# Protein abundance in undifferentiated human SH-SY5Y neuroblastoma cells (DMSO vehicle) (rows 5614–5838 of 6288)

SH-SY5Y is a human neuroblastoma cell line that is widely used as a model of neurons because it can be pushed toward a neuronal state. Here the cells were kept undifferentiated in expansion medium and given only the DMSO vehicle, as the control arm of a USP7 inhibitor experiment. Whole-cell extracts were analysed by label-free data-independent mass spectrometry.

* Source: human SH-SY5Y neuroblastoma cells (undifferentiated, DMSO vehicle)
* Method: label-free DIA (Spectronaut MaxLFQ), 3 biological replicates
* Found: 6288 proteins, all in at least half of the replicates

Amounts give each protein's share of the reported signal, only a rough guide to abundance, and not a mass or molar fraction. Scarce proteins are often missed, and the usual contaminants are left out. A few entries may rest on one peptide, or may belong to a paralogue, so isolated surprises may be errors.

5614. PAPSS2 [1.2 ppm]
5615. CTSF [1.2 ppm, found in 2 of 3]
5616. TAF4 [1.2 ppm]
5617. RASSF2 [1.2 ppm]
5618. SDSL [1.2 ppm, found in 2 of 3]
5619. HERC1 [1.2 ppm]
5620. ZNF131 [1.2 ppm]
5621. CLSPN [1.2 ppm]
5622. FANCG [1.2 ppm]
5623. BRAP [1.2 ppm, found in 2 of 3]
5624. ASXL2 [1.2 ppm]
5625. TMEM161A [1.2 ppm]
5626. TGFBI [1.2 ppm]
5627. C1orf174 [1.2 ppm]
5628. PLTP [1.1 ppm, found in 2 of 3]
5629. TUT7 [1.1 ppm, found in 2 of 3]
5630. TEX30 [1.1 ppm]
5631. ZC3H8 [1.1 ppm]
5632. NUDT15 [1.1 ppm, found in 2 of 3]
5633. PRKAR1B [1.1 ppm]
5634. ARHGAP21 [1.1 ppm]
5635. CEP250 [1.1 ppm]
5636. OSBPL2 [1.1 ppm]
5637. PUS7L [1.1 ppm, found in 2 of 3]
5638. SERINC1 [1.1 ppm]
5639. MIB1 [1.1 ppm, found in 2 of 3]
5640. L1CAM [1.1 ppm]
5641. PYROXD1 [1.1 ppm]
5642. INPP1 [1.1 ppm, found in 2 of 3]
5643. MAD2L1BP [1.1 ppm]
5644. SERPING1 [1.1 ppm]
5645. UTP23 [1.1 ppm]
5646. TAOK3 [1.1 ppm]
5647. SKA1 [1.1 ppm, found in 2 of 3]
5648. EVL [1.1 ppm]
5649. TMEM35B [1.1 ppm]
5650. RAP2A [1.1 ppm]
5651. NPAT [1.1 ppm]
5652. PTPRG [1.1 ppm]
5653. TAF9B [1.1 ppm]
5654. ACTL6B [1.1 ppm]
5655. KIAA1191 [1.1 ppm, found in 2 of 3]
5656. MOSPD3 [1.1 ppm]
5657. SINHCAF [1.1 ppm]
5658. GPX3 [1.1 ppm]
5659. CIC [1.1 ppm]
5660. RIN3 [1.1 ppm]
5661. APBB1 [1.1 ppm]
5662. SHARPIN [1.1 ppm, found in 2 of 3]
5663. NEPRO [1.1 ppm, found in 2 of 3]
5664. DHX34 [1.1 ppm]
5665. ARHGAP32 [1.1 ppm, found in 2 of 3]
5666. C3orf38 [1.1 ppm]
5667. CHD6 [1.1 ppm]
5668. PDE4D [1.1 ppm, found in 2 of 3]
5669. MUS81 [1 ppm]
5670. MAP4K3 [1 ppm]
5671. INSM2 [1 ppm]
5672. MTSS2 [1 ppm]
5673. PALD1 [1 ppm]
5674. TAF1B [1 ppm, found in 2 of 3]
5675. NPRL3 [1 ppm]
5676. MED19 [1 ppm]
5677. RELN [1 ppm, found in 2 of 3]
5678. FHIP2A [1 ppm]
5679. SLC35B1 [1 ppm, found in 2 of 3]
5680. MAPK12 [1 ppm]
5681. AURKA [1 ppm, found in 2 of 3]
5682. CBARP [1 ppm, found in 2 of 3]
5683. ENOSF1 [1 ppm]
5684. TIMP2 [1 ppm, found in 2 of 3]
5685. IGFBP2 [1 ppm]
5686. UBTD2 [1 ppm]
5687. GFER [1 ppm]
5688. SFXN4 [1 ppm]
5689. HSPG2 [1 ppm, found in 2 of 3]
5690. MRPL35 [1 ppm]
5691. TAF13 [1 ppm]
5692. WDR24 [1 ppm, found in 2 of 3]
5693. PWWP2A [1 ppm, found in 2 of 3]
5694. OPTN [1 ppm]
5695. CNNM2 [1 ppm]
5696. LMBRD2 [1 ppm, found in 2 of 3]
5697. SRGAP1 [0.99 ppm, found in 2 of 3]
5698. ELF2 [0.99 ppm, found in 2 of 3]
5699. CHTOP [0.98 ppm]
5700. EXO1 [0.98 ppm]
5701. KLHL11 [0.98 ppm]
5702. TMT1A [0.98 ppm, found in 2 of 3]
5703. FBXO4 [0.97 ppm]
5704. CENPT [0.97 ppm, found in 2 of 3]
5705. RAP2C [0.97 ppm]
5706. ZNF655 [0.97 ppm]
5707. EMC6 [0.96 ppm]
5708. ANKRD13A [0.96 ppm]
5709. OTUD5 [0.96 ppm]
5710. POP7 [0.95 ppm, found in 2 of 3]
5711. GTF2H3 [0.95 ppm]
5712. CYTH1 [0.95 ppm, found in 2 of 3]
5713. CDC20 [0.95 ppm]
5714. ZNF532 [0.95 ppm, found in 2 of 3]
5715. USP42 [0.94 ppm, found in 2 of 3]
5716. HOXD9 [0.94 ppm, found in 2 of 3]
5717. AGFG2 [0.94 ppm]
5718. NAV1 [0.94 ppm, found in 2 of 3]
5719. LENG8 [0.94 ppm, found in 2 of 3]
5720. KIAA0319L [0.94 ppm]
5721. ALKBH7 [0.94 ppm]
5722. NDUFAB1 [0.94 ppm, found in 2 of 3]
5723. SMIM7 [0.94 ppm]
5724. SPTY2D1 [0.94 ppm, found in 2 of 3]
5725. CRABP2 [0.93 ppm]
5726. STIM2 [0.93 ppm, found in 2 of 3]
5727. RNF169 [0.93 ppm]
5728. TRIM16 [0.93 ppm]
5729. EIF2AK4 [0.93 ppm, found in 2 of 3]
5730. CHRNA3 [0.93 ppm]
5731. KDM1B [0.93 ppm]
5732. TLE4 [0.93 ppm]
5733. AGR3 [0.92 ppm, found in 2 of 3]
5734. AP4S1 [0.92 ppm]
5735. USP6NL [0.92 ppm, found in 2 of 3]
5736. CADM4 [0.92 ppm, found in 2 of 3]
5737. PRMT9 [0.92 ppm]
5738. CUL9 [0.92 ppm]
5739. LZTS2 [0.92 ppm]
5740. TRIM41 [0.92 ppm]
5741. GET1 [0.92 ppm]
5742. KLHDC8B [0.92 ppm]
5743. TRNAU1AP [0.91 ppm]
5744. LAMTOR5 [0.91 ppm]
5745. LPIN1 [0.91 ppm]
5746. GOLGA7 [0.9 ppm, found in 2 of 3]
5747. KDM4B [0.9 ppm]
5748. PRXL2B [0.9 ppm]
5749. NOVA2 [0.9 ppm]
5750. HMGXB4 [0.9 ppm, found in 2 of 3]
5751. SH3BP4 [0.9 ppm, found in 2 of 3]
5752. SP1 [0.89 ppm, found in 2 of 3]
5753. SORL1 [0.89 ppm]
5754. SLC12A9 [0.89 ppm, found in 2 of 3]
5755. HPCAL4 [0.89 ppm, found in 2 of 3]
5756. CHD9 [0.89 ppm]
5757. WNK2 [0.89 ppm, found in 2 of 3]
5758. N4BP2L2 [0.88 ppm, found in 2 of 3]
5759. EPHA6 [0.88 ppm, found in 2 of 3]
5760. PDK1 [0.88 ppm, found in 2 of 3]
5761. GPX8 [0.88 ppm]
5762. TFAP4 [0.88 ppm]
5763. ACADS [0.88 ppm]
5764. B3GALT6 [0.87 ppm]
5765. USP35 [0.87 ppm]
5766. DLK1 [0.87 ppm]
5767. RB1CC1 [0.87 ppm]
5768. NEURL4 [0.87 ppm, found in 2 of 3]
5769. RPS19BP1 [0.86 ppm, found in 2 of 3]
5770. MKLN1 [0.86 ppm]
5771. BCKDK [0.86 ppm]
5772. ZNF496 [0.86 ppm, found in 2 of 3]
5773. PLEKHG4 [0.86 ppm, found in 2 of 3]
5774. ZNF644 [0.85 ppm]
5775. CYSTM1 [0.85 ppm, found in 2 of 3]
5776. DNLZ [0.85 ppm, found in 2 of 3]
5777. USP33 [0.85 ppm, found in 2 of 3]
5778. GJC1 [0.85 ppm]
5779. AR [0.84 ppm, found in 2 of 3]
5780. NDRG1 [0.84 ppm]
5781. DOCK10 [0.84 ppm]
5782. CNOT6L/CNOT6 [0.84 ppm, found in 2 of 3]
5783. RGS10 [0.83 ppm]
5784. PANK2 [0.83 ppm, found in 2 of 3]
5785. MTURN [0.83 ppm]
5786. EAF1 [0.83 ppm]
5787. ITGA3 [0.83 ppm, found in 2 of 3]
5788. EXOG [0.83 ppm]
5789. AP3S1 [0.82 ppm, found in 2 of 3]
5790. TMEM63A [0.82 ppm]
5791. REEP5 [0.82 ppm]
5792. CD109 [0.82 ppm]
5793. MAML1 [0.82 ppm]
5794. PCSK1N [0.82 ppm]
5795. TMEM231 [0.82 ppm]
5796. DCAF8 [0.82 ppm]
5797. BLTP3A [0.82 ppm]
5798. MELK [0.82 ppm]
5799. ARHGEF18 [0.82 ppm]
5800. MAPKBP1 [0.82 ppm]
5801. SRSF12 [0.81 ppm, found in 2 of 3]
5802. PLEKHA2 [0.81 ppm]
5803. SNAPC4 [0.81 ppm, found in 2 of 3]
5804. PSMG4 [0.81 ppm, found in 2 of 3]
5805. PTRH1 [0.81 ppm]
5806. RLIG1 [0.8 ppm, found in 2 of 3]
5807. SAMD9 [0.8 ppm]
5808. ZYG11B [0.8 ppm]
5809. ELOVL1 [0.8 ppm, found in 2 of 3]
5810. SDR39U1 [0.8 ppm]
5811. MAFG [0.79 ppm]
5812. PIGN [0.79 ppm]
5813. SUPT3H [0.79 ppm]
5814. RAPGEF4 [0.79 ppm]
5815. ACTBL2 [0.79 ppm]
5816. C2orf72 [0.78 ppm]
5817. EVC2 [0.78 ppm]
5818. PHLDB2 [0.78 ppm]
5819. ATAD3B [0.78 ppm]
5820. ZFYVE27 [0.77 ppm, found in 2 of 3]
5821. KCNS1/KCNS2 [0.77 ppm, found in 2 of 3]
5822. SH3BP5L [0.77 ppm]
5823. DTNBP1 [0.77 ppm]
5824. CIR1 [0.77 ppm, found in 2 of 3]
5825. TNRC6B [0.76 ppm, found in 2 of 3]
5826. ACSL4 [0.76 ppm]
5827. NCEH1 [0.76 ppm]
5828. RETSAT [0.76 ppm, found in 2 of 3]
5829. GAN [0.76 ppm]
5830. TBCEL [0.76 ppm]
5831. ING5 [0.76 ppm]
5832. B3GALNT2 [0.76 ppm]
5833. FBRS [0.76 ppm, found in 2 of 3]
5834. MBOAT2 [0.75 ppm]
5835. LAMP5 [0.75 ppm]
5836. KYAT1 [0.75 ppm, found in 2 of 3]
5837. CUEDC1 [0.75 ppm]
5838. MAN2A1 [0.75 ppm]